# Schizosaccharomyces pombe 6,7-dimethyl-8-ribityllumazine synthase (rib4)

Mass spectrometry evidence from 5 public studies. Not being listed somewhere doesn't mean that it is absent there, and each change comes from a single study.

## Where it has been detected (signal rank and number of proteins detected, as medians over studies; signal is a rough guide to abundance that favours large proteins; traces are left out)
  cultured cells [rank 640 of 2400 (3 studies, 450 to 900)]

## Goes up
  phosphate starvation for 12 h vs phosphate-replete medium, in culture medium of Schizosaccharomyces pombe cells grown in defined synthetic medium for 12 h: 3.7× (n=3)

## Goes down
  phosphate-free medium for 12 h vs before starvation, in Schizosaccharomyces pombe whole-cell lysates: 1.5×
  phosphate-free medium for 24 h vs before starvation, in Schizosaccharomyces pombe whole-cell lysates: 1.6×